== Adding the ZBTB11 degrader JWJ-01-306 to sotorasib: proteome of human pancreatic cancer cells at day 5 ==

Sotorasib is a covalent inhibitor of the KRAS G12C mutant, and pancreatic cancer cells that survive K-Ras inhibition shift toward dependence on oxidative phosphorylation. JWJ-01-306 is a molecular glue degrader of ZBTB11, a zinc finger transcription factor controlling nuclear genes for the mitoribosome and electron transport chain. Human pancreatic ductal adenocarcinoma cells were given sotorasib with or without JWJ-01-306 for 5 days, isolating what the degrader adds on top of K-Ras inhibition.

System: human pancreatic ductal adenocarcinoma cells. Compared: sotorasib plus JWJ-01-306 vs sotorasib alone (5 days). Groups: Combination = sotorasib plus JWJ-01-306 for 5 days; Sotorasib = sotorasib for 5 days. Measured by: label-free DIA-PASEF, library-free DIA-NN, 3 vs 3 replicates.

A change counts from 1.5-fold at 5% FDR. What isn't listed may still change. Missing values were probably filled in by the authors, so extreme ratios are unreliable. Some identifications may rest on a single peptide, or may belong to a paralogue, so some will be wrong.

Of 6679 proteins tested, 304 were higher and 106 lower in “Combination” than in “Sotorasib”.

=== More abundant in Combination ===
KPNA7 [A9QM74] | 10-fold, q=0.04
CDA [P32320] | 5.6-fold, q=0.0004
SFN [P31947] | 5.1-fold, q=0.0007
SEC11C [Q9BY50] | 4.8-fold, q=0.0005
MPV17L2 [Q567V2] | 4.2-fold, q=0.002
KLK6 [Q92876] | 4-fold, q=0.001
SCD [O00767] | 4-fold, q=0.02
ALDOC [P09972] | 3.8-fold, q=3e-06
PPP1R13L [Q8WUF5] | 3.8-fold, q=0.01
ASS1 [P00966] | 3.8-fold, q=1e-05
FASN [P49327] | 3.6-fold, q=1e-06
OASL [Q15646] | 3.5-fold, q=0.01
PRXL2A [Q9BRX8] | 3.5-fold, q=1e-05
FKBP7 [Q9Y680] | 3.4-fold, q=0.001
DHCR7 [Q9UBM7] | 3.3-fold, q=1e-05
PNKD [Q8N490] | 3.3-fold, q=0.04
DDHD1 [Q8NEL9] | 3.1-fold, q=0.01
ACSL1 [P33121] | 3.1-fold, q=3e-06
NIBAN1 [Q9BZQ8] | 2.9-fold, q=0.0001
SULT1A1 [P50225] | 2.8-fold, q=3e-05
ACSS1 [Q9NUB1] | 2.7-fold, q=4e-05
FDPS [P14324] | 2.7-fold, q=3e-06
ARF4 [P18085] | 2.7-fold, q=7e-06
ERG28 [Q9UKR5] | 2.7-fold, q=0.0001
CTSV [O60911] | 2.6-fold, q=0.01
YIPF6 [Q96EC8] | 2.6-fold, q=0.0001
DRAM2 [Q6UX65] | 2.6-fold, q=0.02
CYP1B1 [Q16678] | 2.6-fold, q=0.03
MAP3K6 [O95382] | 2.6-fold, q=0.01
CLU [P10909] | 2.6-fold, q=8e-05
MVK [Q03426] | 2.6-fold, q=0.0006
CERS6 [Q6ZMG9] | 2.6-fold, q=0.04
THEM6 [Q8WUY1] | 2.5-fold, q=9e-05
FKBP14 [Q9NWM8] | 2.5-fold, q=1e-05
NOPCHAP1 [Q8N5I9] | 2.5-fold, q=0.04
PGRMC1 [O00264] | 2.4-fold, q=2e-05
MACROD1 [Q9BQ69] | 2.4-fold, q=1e-05
PDP2 [Q9P2J9] | 2.4-fold, q=0.002
KIF14 [Q15058] | 2.4-fold, q=0.02
ACSS2 [Q9NR19] | 2.3-fold, q=2e-05
GOLM2 [Q6P4E1] | 2.3-fold, q=2e-05
HSD17B7 [P56937] | 2.3-fold, q=2e-05
S100A3 [P33764] | 2.3-fold, q=0.0002
HSPA5 [P11021] | 2.3-fold, q=7e-06
R3HDM2 [Q9Y2K5] | 2.3-fold, q=0.005
YIF1A [O95070] | 2.3-fold, q=0.001
SPARC [P09486] | 2.3-fold, q=0.0006
PSG9/PSG4 [Q00887] | 2.3-fold, q=3e-05
LPCAT3 [Q6P1A2] | 2.3-fold, q=8e-05
KLC4 [Q9NSK0] | 2.3-fold, q=2e-05
EBP [Q15125] | 2.3-fold, q=0.0001
AKR1A1 [P14550] | 2.3-fold, q=2e-05
CLN3 [Q13286] | 2.3-fold, q=0.006
MSMO1 [Q15800] | 2.2-fold, q=0.009
QPCTL [Q9NXS2] | 2.2-fold, q=0.0001
ADAMTSL4 [Q6UY14] | 2.2-fold, q=0.003
PTGDS [P41222] | 2.2-fold, q=0.0001
PDXDC1 [Q6P996] | 2.2-fold, q=7e-06
GOLIM4 [O00461] | 2.2-fold, q=8e-05
PHGDH [O43175] | 2.2-fold, q=7e-06
MVD [P53602] | 2.2-fold, q=7e-06
CASP2 [P42575] | 2.2-fold, q=0.04
PNPLA2 [Q96AD5] | 2.2-fold, q=3e-05
CYP4F11 [Q9HBI6] | 2.1-fold, q=0.004
ACACA [Q13085] | 2.1-fold, q=7e-06
IKBIP [Q70UQ0] | 2.1-fold, q=1e-05
FAR1 [Q8WVX9] | 2.1-fold, q=0.002
CALU [O43852] | 2.1-fold, q=2e-05
SLC17A5 [Q9NRA2] | 2.1-fold, q=0.001
KANSL3 [Q9P2N6] | 2.1-fold, q=0.04
CYP51A1 [Q16850] | 2.1-fold, q=8e-05
LPIN1 [Q14693] | 2.1-fold, q=0.003
RABAC1 [Q9UI14] | 2.1-fold, q=0.0001
LHPP [Q9H008] | 2.1-fold, q=0.001
ISG15 [P05161] | 2.1-fold, q=0.0008
MANF [P55145] | 2.1-fold, q=2e-05
BPNT2 [Q9NX62] | 2.1-fold, q=0.0004
UAP1L1 [Q3KQV9] | 2-fold, q=5e-05
RAB18 [Q9NP72] | 2-fold, q=7e-06
TMUB2 [Q71RG4] | 2-fold, q=0.006
CTH [P32929] | 2-fold, q=1e-05
IDI1 [Q13907] | 2-fold, q=3e-05
IDH1 [O75874] | 2-fold, q=1e-05
POGLUT2 [Q6UW63] | 2-fold, q=0.007
PRRC1 [Q96M27] | 2-fold, q=1e-05
LSS [P48449] | 2-fold, q=1e-05
HSP90B1 [P14625] | 2-fold, q=7e-06
RAB33B [Q9H082] | 2-fold, q=0.05
SDF2L1 [Q9HCN8] | 2-fold, q=0.0007
EIF2AK3 [Q9NZJ5] | 2-fold, q=0.001
LRRC20 [Q8TCA0] | 2-fold, q=0.004
ZNRD2 [O60232] | 2-fold, q=0.0001
PIMREG [Q9BSJ6] | 2-fold, q=0.05
C1S [P09871] | 1.9-fold, q=0.003
C6orf120 [Q7Z4R8] | 1.9-fold, q=0.01
IFIT2 [P09913] | 1.9-fold, q=0.0004
AGPAT4 [Q9NRZ5] | 1.9-fold, q=0.04
VPS26C [O14972] | 1.9-fold, q=0.01
ARHGEF16 [Q5VV41] | 1.9-fold, q=0.003
DHRS1 [Q96LJ7] | 1.9-fold, q=0.0001
PBXIP1 [Q96AQ6] | 1.9-fold, q=2e-05
TMEM167A [Q8TBQ9] | 1.9-fold, q=0.001
CES3 [Q6UWW8] | 1.9-fold, q=0.003
PGPEP1 [Q9NXJ5] | 1.9-fold, q=0.02
KYAT1 [Q16773] | 1.9-fold, q=0.0005
NBEA [Q8NFP9] | 1.9-fold, q=0.03
SAT2 [Q96F10] | 1.9-fold, q=0.0003
DHCR24 [Q15392] | 1.9-fold, q=0.0004
SEC22B [O75396] | 1.9-fold, q=1e-05
INO80B [Q9C086] | 1.9-fold, q=0.04
GOLGA1 [Q92805] | 1.9-fold, q=0.004
SAR1A/SAR1B [Q9NR31] | 1.9-fold, q=7e-05
PTGES [O14684] | 1.9-fold, q=0.0002
CCNT1 [O60563] | 1.9-fold, q=0.01
ARG2 [P78540] | 1.9-fold, q=0.002
GFPT1 [Q06210] | 1.9-fold, q=1e-05
GFPT2/GFPT1 [O94808] | 1.9-fold, q=0.003
P4HB [P07237] | 1.9-fold, q=2e-05
HMGCS1 [Q01581] | 1.8-fold, q=0.0008
FAM114A1 [Q8IWE2] | 1.8-fold, q=0.0002
ENO2 [P09104] | 1.8-fold, q=0.0001
SLC30A6 [Q6NXT4] | 1.8-fold, q=0.001
PGM3 [O95394] | 1.8-fold, q=0.0005
EML1/EML2 [O00423] | 1.8-fold, q=0.001
STARD3NL [O95772] | 1.8-fold, q=0.0002
RDH11 [Q8TC12] | 1.8-fold, q=6e-05
GOSR2 [O14653] | 1.8-fold, q=0.001
GRPEL2 [Q8TAA5] | 1.8-fold, q=0.03
ACLY [P53396] | 1.8-fold, q=2e-05
ASB9 [Q96DX5] | 1.8-fold, q=0.0001
YIPF5 [Q969M3] | 1.8-fold, q=0.0001
AKTIP [Q9H8T0] | 1.8-fold, q=0.03
FDFT1 [P37268] | 1.8-fold, q=0.0001
PYM1 [Q9BRP8] | 1.8-fold, q=3e-05
CDC25C [P30307] | 1.8-fold, q=0.04
ACBD5 [Q5T8D3] | 1.8-fold, q=0.03
ARL1 [P40616] | 1.8-fold, q=0.001
CALR [P27797] | 1.8-fold, q=1e-05
SPCS3 [P61009] | 1.8-fold, q=0.003
GBF1 [Q92538] | 1.8-fold, q=2e-05
PDIA4 [P13667] | 1.8-fold, q=1e-05
UFM1 [P61960] | 1.8-fold, q=0.003
TNFRSF6B [O95407] | 1.8-fold, q=0.0005
GPR107 [Q5VW38] | 1.8-fold, q=0.0003
CCNB1 [P14635] | 1.7-fold, q=0.02
LYSMD3 [Q7Z3D4] | 1.7-fold, q=0.004
CTSL [P07711] | 1.7-fold, q=0.0001
TMEM97 [Q5BJF2] | 1.7-fold, q=0.006
MDH1 [P40925] | 1.7-fold, q=3e-05
TMEM237 [Q96Q45] | 1.7-fold, q=0.01
COG3 [Q96JB2] | 1.7-fold, q=0.0001
PC [P11498] | 1.7-fold, q=2e-05
CEP55 [Q53EZ4] | 1.7-fold, q=0.004
GOLGA5 [Q8TBA6] | 1.7-fold, q=6e-05
TMEM104 [Q8NE00] | 1.7-fold, q=0.04
CEP44 [Q9C0F1] | 1.7-fold, q=0.05
USP11 [P51784] | 1.7-fold, q=3e-05
PLIN2 [Q99541] | 1.7-fold, q=4e-05
IGF2R [P11717] | 1.7-fold, q=2e-05
UBE2T [Q9NPD8] | 1.7-fold, q=0.03
AKR1B1 [P15121] | 1.7-fold, q=0.0001
NEU1 [Q99519] | 1.7-fold, q=0.0002
ELOVL5 [Q9NYP7] | 1.7-fold, q=0.002
WBP2 [Q969T9] | 1.7-fold, q=0.006
KIF1A [Q12756] | 1.7-fold, q=0.0002
GOLT1B [Q9Y3E0] | 1.7-fold, q=0.001
DNAJC3 [Q13217] | 1.7-fold, q=0.0001
COG2 [Q14746] | 1.7-fold, q=9e-05
ALG2 [Q9H553] | 1.7-fold, q=0.0003
FAM3C [Q92520] | 1.7-fold, q=0.0002
PXMP2 [Q9NR77] | 1.7-fold, q=0.03
G6PD [P11413] | 1.7-fold, q=6e-05
BTN2A1 [Q7KYR7] | 1.7-fold, q=0.02
GLG1 [Q92896] | 1.7-fold, q=2e-05
JTB [O76095] | 1.7-fold, q=0.0006
GMPPA [Q96IJ6] | 1.7-fold, q=0.0008
SLC35E1 [Q96K37] | 1.7-fold, q=0.001
SFT2D2 [O95562] | 1.7-fold, q=0.02
TRIP13 [Q15645] | 1.7-fold, q=0.0004
INCENP [Q9NQS7] | 1.7-fold, q=0.04
NCAPD3 [P42695] | 1.7-fold, q=0.05
TK1 [P04183] | 1.7-fold, q=0.002
SEC23IP [Q9Y6Y8] | 1.7-fold, q=6e-05
GORAB [Q5T7V8] | 1.7-fold, q=0.03
YIPF4 [Q9BSR8] | 1.7-fold, q=0.003
KIF23 [Q02241] | 1.7-fold, q=0.03
DHRS7 [Q9Y394] | 1.6-fold, q=4e-05
MYDGF [Q969H8] | 1.6-fold, q=5e-05
HSD3B7 [Q9H2F3] | 1.6-fold, q=0.001
DSG2 [Q14126] | 1.6-fold, q=0.004
BSDC1 [Q9NW68] | 1.6-fold, q=0.001
NSDHL [Q15738] | 1.6-fold, q=0.0002
M6PR [P20645] | 1.6-fold, q=0.03
TRIM47 [Q96LD4] | 1.6-fold, q=0.002
EML2 [O95834] | 1.6-fold, q=9e-05
EMC9 [Q9Y3B6] | 1.6-fold, q=0.03
SFT2D3 [Q587I9] | 1.6-fold, q=0.01
RBKS [Q9H477] | 1.6-fold, q=0.02
MTCH1 [Q9NZJ7] | 1.6-fold, q=9e-05
CENPU [Q71F23] | 1.6-fold, q=0.05
GOLPH3 [Q9H4A6] | 1.6-fold, q=0.0005
HYOU1 [Q9Y4L1] | 1.6-fold, q=3e-05
STT3A [P46977] | 1.6-fold, q=3e-05
TRIM16 [O95361] | 1.6-fold, q=0.02
SLC35B3 [Q9H1N7] | 1.6-fold, q=0.01
PTK2B [Q14289] | 1.6-fold, q=0.02
SPRY4 [Q9C004] | 1.6-fold, q=0.02
TTC39A [Q5SRH9] | 1.6-fold, q=0.02
RAB2A/RAB2B [P61019] | 1.6-fold, q=0.0001
GPX8 [Q8TED1] | 1.6-fold, q=0.0001
GARS1 [P41250] | 1.6-fold, q=6e-05
GPR180 [Q86V85] | 1.6-fold, q=0.04
VTI1A [Q96AJ9] | 1.6-fold, q=0.006
FBXL15 [Q9H469] | 1.6-fold, q=0.0002
GLIPR2 [Q9H4G4] | 1.6-fold, q=0.02
AARS1 [P49588] | 1.6-fold, q=3e-05
ST6GALNAC4 [Q9H4F1] | 1.6-fold, q=0.006
DERL1 [Q9BUN8] | 1.6-fold, q=0.002
SEC24A [O95486] | 1.6-fold, q=7e-05
ALG5 [Q9Y673] | 1.6-fold, q=0.0002
GOLGA3 [Q08378] | 1.6-fold, q=7e-05
MSTO1 [Q9BUK6] | 1.6-fold, q=0.0001
SCYL1 [Q96KG9] | 1.6-fold, q=0.0002
GGT7 [Q9UJ14] | 1.6-fold, q=0.03
FBXO6 [Q9NRD1] | 1.6-fold, q=0.0008
HDAC6 [Q9UBN7] | 1.6-fold, q=0.0001
TBL2 [Q9Y4P3] | 1.6-fold, q=0.0004
DBI [P07108] | 1.6-fold, q=0.001
EIF4EBP1 [Q13541] | 1.6-fold, q=0.001
PCYT2 [Q99447] | 1.6-fold, q=0.0001
NHERF1 [O14745] | 1.6-fold, q=0.0001
SLC1A4 [P43007] | 1.6-fold, q=0.05
COG4 [Q9H9E3] | 1.6-fold, q=0.0007
UNC119 [Q13432] | 1.6-fold, q=0.02
NDRG2 [Q9UN36] | 1.6-fold, q=0.0001
RAB29 [O14966] | 1.6-fold, q=0.001
CFB [P00751] | 1.6-fold, q=0.006
RER1 [O15258] | 1.6-fold, q=0.004
SAR1B [Q9Y6B6] | 1.6-fold, q=3e-05
SPRYD7 [Q5W111] | 1.6-fold, q=0.02
SEC23A/SEC23B [Q15436] | 1.6-fold, q=0.0002
CLIP2 [Q9UDT6] | 1.6-fold, q=0.0009
CST3 [P01034] | 1.6-fold, q=0.0002
EMC6 [Q9BV81] | 1.6-fold, q=0.05
SND1 [Q7KZF4] | 1.6-fold, q=6e-05
CNPY2 [Q9Y2B0] | 1.6-fold, q=0.0001
LLGL2 [Q6P1M3] | 1.6-fold, q=0.01
EMC4 [Q5J8M3] | 1.6-fold, q=0.003
FKBP10 [Q96AY3] | 1.6-fold, q=7e-05
PSAT1 [Q9Y617] | 1.6-fold, q=0.0001
COPG1 [Q9Y678] | 1.6-fold, q=4e-05
ME1 [P48163] | 1.6-fold, q=8e-05
COG1 [Q8WTW3] | 1.6-fold, q=0.0002
TMEM41B [Q5BJD5] | 1.6-fold, q=0.05
SRPRB [Q9Y5M8] | 1.6-fold, q=0.0001
GOLGB1 [Q14789] | 1.6-fold, q=9e-05
SOD2 [P04179] | 1.6-fold, q=0.0002
ACSL3 [O95573] | 1.6-fold, q=9e-05
RRM2 [P31350] | 1.6-fold, q=0.002
ALDH3A2 [P51648] | 1.6-fold, q=8e-05
COPA [P53621] | 1.6-fold, q=0.0002
SLC30A5 [Q8TAD4] | 1.6-fold, q=0.007
SEC31A [O94979] | 1.6-fold, q=4e-05
SPCS2 [Q15005] | 1.6-fold, q=0.001
LNPK [Q9C0E8] | 1.6-fold, q=0.001
PRTFDC1 [Q9NRG1] | 1.5-fold, q=0.009
OSBP [P22059] | 1.5-fold, q=4e-05
UFC1 [Q9Y3C8] | 1.5-fold, q=0.0002
RUSF1 [Q96GQ5] | 1.5-fold, q=0.0005
SLC39A14 [Q15043] | 1.5-fold, q=0.05
TMEM106B [Q9NUM4] | 1.5-fold, q=0.0004
MMGT1 [Q8N4V1] | 1.5-fold, q=0.005
PIP4P1 [Q86T03] | 1.5-fold, q=0.002
MGAT2 [Q10469] | 1.5-fold, q=0.0003
MOSPD2 [Q8NHP6] | 1.5-fold, q=0.0001
PEPD [P12955] | 1.5-fold, q=4e-05
TMEM165 [Q9HC07] | 1.5-fold, q=0.0007
ICMT [O60725] | 1.5-fold, q=0.004
SLC67A1 [Q96BI1] | 1.5-fold, q=0.002
TM9SF4 [Q92544] | 1.5-fold, q=0.0001
GOLPH3L [Q9H4A5] | 1.5-fold, q=0.0007
ISYNA1 [Q9NPH2] | 1.5-fold, q=0.0001
CANT1 [Q8WVQ1] | 1.5-fold, q=0.001
GLT8D1 [Q68CQ7] | 1.5-fold, q=0.003
SCRN2 [Q96FV2] | 1.5-fold, q=0.002
LGMN [Q99538] | 1.5-fold, q=0.01
GGA2 [Q9UJY4] | 1.5-fold, q=0.02
SEC62 [Q99442] | 1.5-fold, q=0.0003
EMC1 [Q8N766] | 1.5-fold, q=8e-05
EMC3 [Q9P0I2] | 1.5-fold, q=0.006
OSTM1 [Q86WC4] | 1.5-fold, q=0.003
ILVBL [A1L0T0] | 1.5-fold, q=0.0003
NPC2 [P61916] | 1.5-fold, q=0.0003
EMC7 [Q9NPA0] | 1.5-fold, q=0.004
TM9SF2 [Q99805] | 1.5-fold, q=0.0003
MYD88 [Q99836] | 1.5-fold, q=0.03
P2RX4 [Q99571] | 1.5-fold, q=0.006
DLGAP5 [Q15398] | 1.5-fold, q=0.005
CGAS [Q8N884] | 1.5-fold, q=0.02
PLEKHF2 [Q9H8W4] | 1.5-fold, q=0.01
ARFGAP3 [Q9NP61] | 1.5-fold, q=0.0003
SKA3 [Q8IX90] | 1.5-fold, q=0.01
TM7SF2 [O76062] | 1.5-fold, q=0.01
UGGT2 [Q9NYU1] | 1.5-fold, q=0.003

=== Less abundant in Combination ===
WIZ [O95785] | 7.7-fold, q=0.04
DNA2 [P51530] | 4.7-fold, q=0.0005
ALDH2 [P05091] | 4.3-fold, q=0.03
CLASRP [Q8N2M8] | 3.7-fold, q=0.002
LPP [Q93052] | 3.5-fold, q=8e-05
ZMYM2 [Q9UBW7] | 3.3-fold, q=0.0001
SCPEP1 [Q9HB40] | 3.2-fold, q=7e-06
ZFP91 [Q96JP5] | 3.1-fold, q=0.01
ZBTB21 [Q9ULJ3] | 2.9-fold, q=0.001
SDHAF3 [Q9NRP4] | 2.5-fold, q=0.008
SSBP3 [Q9BWW4] | 2.4-fold, q=0.02
CDC42EP3 [Q9UKI2] | 2.3-fold, q=0.0002
COQ3 [Q9NZJ6] | 2.3-fold, q=0.0002
TRIP6 [Q15654] | 2.3-fold, q=6e-06
MTRF1L [Q9UGC7] | 2.1-fold, q=0.003
GNG5B/GNG5 [A0A804HLA8] | 2.1-fold, q=0.002
TJP2 [Q9UDY2] | 2-fold, q=0.03
METTL5 [Q9NRN9] | 2-fold, q=0.05
ZBTB11 [O95625] | 2-fold, q=0.04
TK2 [O00142] | 2-fold, q=0.0008
PCMTD2 [Q9NV79] | 2-fold, q=0.02
PPIL4 [Q8WUA2] | 2-fold, q=9e-05
COQ6 [Q9Y2Z9] | 1.9-fold, q=0.0002
TEFM [Q96QE5] | 1.9-fold, q=0.01
SIDT2 [Q8NBJ9] | 1.9-fold, q=0.004
ENDOG [Q14249] | 1.9-fold, q=5e-05
UQCC4 [Q4G0I0] | 1.8-fold, q=0.02
ATPAF1 [Q5TC12] | 1.8-fold, q=0.0009
AGK [Q53H12] | 1.8-fold, q=2e-05
ACSF3 [Q4G176] | 1.8-fold, q=4e-05
TOR2A [Q5JU69] | 1.8-fold, q=0.001
CPT1A [P50416] | 1.8-fold, q=0.0003
IER2 [Q9BTL4] | 1.8-fold, q=0.05
ANKRD40 [Q6AI12] | 1.8-fold, q=0.01
ALKBH1 [Q13686] | 1.8-fold, q=0.03
TMLHE [Q9NVH6] | 1.8-fold, q=0.0002
NUDT16L1 [Q9BRJ7] | 1.8-fold, q=0.003
DPP7 [Q9UHL4] | 1.8-fold, q=4e-05
SSBP4/SSBP3 [Q9BWG4] | 1.8-fold, q=0.02
VWA8 [A3KMH1] | 1.8-fold, q=0.0007
COL18A1 [P39060] | 1.8-fold, q=0.0001
CRIP2 [P52943] | 1.7-fold, q=0.0001
MED31 [Q9Y3C7] | 1.7-fold, q=0.04
COX6A1 [P12074] | 1.7-fold, q=0.001
ACAD10 [Q6JQN1] | 1.7-fold, q=7e-05
SLC12A7 [Q9Y666] | 1.7-fold, q=0.0008
COX7A2 [P14406] | 1.7-fold, q=0.001
UBN2 [Q6ZU65] | 1.7-fold, q=0.04
MVP [Q14764] | 1.7-fold, q=7e-05
ZNF428 [Q96B54] | 1.7-fold, q=0.001
COX7A2L [O14548] | 1.7-fold, q=0.002
AHNAK [Q09666] | 1.7-fold, q=2e-05
MAN2B2 [Q9Y2E5] | 1.7-fold, q=0.0007
ALDH7A1 [P49419] | 1.7-fold, q=7e-05
CBR4 [Q8N4T8] | 1.7-fold, q=0.004
PTGR3 [Q8N4Q0] | 1.7-fold, q=0.0004
TAGLN [Q01995] | 1.6-fold, q=0.0004
MARCKSL1 [P49006] | 1.6-fold, q=0.0003
BNIP3L [O60238] | 1.6-fold, q=0.01
NACC2/NACC1 [Q96BF6] | 1.6-fold, q=0.006
MMAA [Q8IVH4] | 1.6-fold, q=0.004
ACP2 [P11117] | 1.6-fold, q=0.004
ACAD8 [Q9UKU7] | 1.6-fold, q=0.0004
ERF [P50548] | 1.6-fold, q=0.0008
THNSL1 [Q8IYQ7] | 1.6-fold, q=3e-05
LIMA1 [Q9UHB6] | 1.6-fold, q=3e-05
MLYCD [O95822] | 1.6-fold, q=0.004
MCL1 [Q07820] | 1.6-fold, q=0.007
SLC4A2 [P04920] | 1.6-fold, q=0.0003
PARP4 [Q9UKK3] | 1.6-fold, q=0.0003
LDB1 [Q86U70] | 1.6-fold, q=0.02
ALDH4A1 [P30038] | 1.6-fold, q=0.0001
TXNIP [Q9H3M7] | 1.6-fold, q=0.006
MT-CO2 [P00403] | 1.6-fold, q=0.0004
ETFDH [Q16134] | 1.6-fold, q=0.0001
JUN [P05412] | 1.6-fold, q=0.03
CDK5RAP1 [Q96SZ6] | 1.6-fold, q=0.03
BTD [P43251] | 1.6-fold, q=0.05
AHR [P35869] | 1.6-fold, q=0.03
COX7C [P15954] | 1.6-fold, q=0.004
MCCC2 [Q9HCC0] | 1.6-fold, q=0.0001
DUS1L [Q6P1R4] | 1.6-fold, q=0.04
NIPSNAP3A [Q9UFN0] | 1.6-fold, q=0.0005
ADGRE5 [P48960] | 1.6-fold, q=0.002
COX5B [P10606] | 1.6-fold, q=0.0003
HSDL2 [Q6YN16] | 1.5-fold, q=9e-05
NLRX1 [Q86UT6] | 1.5-fold, q=0.0007
EHMT1 [Q9H9B1] | 1.5-fold, q=0.008
TMEM70 [Q9BUB7] | 1.5-fold, q=0.01
CCDC90B [Q9GZT6] | 1.5-fold, q=0.008
ZBTB7A [O95365] | 1.5-fold, q=0.004
CAMKK2 [Q96RR4] | 1.5-fold, q=0.01
HEMK2 [Q9Y5N5] | 1.5-fold, q=0.005
ZFP36L1 [Q07352] | 1.5-fold, q=0.0006
GNG10 [P50151] | 1.5-fold, q=0.004
DMAC2L [Q99766] | 1.5-fold, q=0.006
ETHE1 [O95571] | 1.5-fold, q=0.0002
RPL13A [P40429] | 1.5-fold, q=0.004
MRPL35 [Q9NZE8] | 1.5-fold, q=0.03
CASTOR2 [A6NHX0] | 1.5-fold, q=0.003
YBEY [P58557] | 1.5-fold, q=0.002
MGRN1 [O60291] | 1.5-fold, q=0.04
CHCHD6 [Q9BRQ6] | 1.5-fold, q=0.003
INTS12 [Q96CB8] | 1.5-fold, q=0.02
MRPL55 [Q7Z7F7] | 1.5-fold, q=0.002
EXOSC6 [Q5RKV6] | 1.5-fold, q=0.006

Among the falling proteins are mitochondrial assembly and biogenesis factors (SDHAF3, COQ3, COQ6, MTRF1L, TEFM, TK2, UQCC4, ATPAF1), fitting ZBTB11's role in mitochondrial gene expression, and ZBTB11 itself drops about twofold. Lipid synthesis enzymes rise (SCD, FASN, DHCR7, FDPS, NSDHL, ACSL1). Zinc finger proteins such as WIZ, ZFP91 and ZBTB21 also fall, possibly as additional targets of the glue compound.